== dhx16 – Pre-mRNA-splicing factor ATP-dependent RNA helicase DHX16 in Danio rerio ==

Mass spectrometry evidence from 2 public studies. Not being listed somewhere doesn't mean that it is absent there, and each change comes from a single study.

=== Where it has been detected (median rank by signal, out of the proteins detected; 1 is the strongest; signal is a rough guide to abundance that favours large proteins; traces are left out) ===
  PAC2 cells; rank 3800 of 6400 (1 study)
  larval trunk; rank 4500 of 6800 (1 study)

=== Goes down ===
  day 28 (late stationary phase) vs day 4 (early exponential phase) [zebrafish PAC2 embryonic cell line cultured cells]: 1.8x (n=3)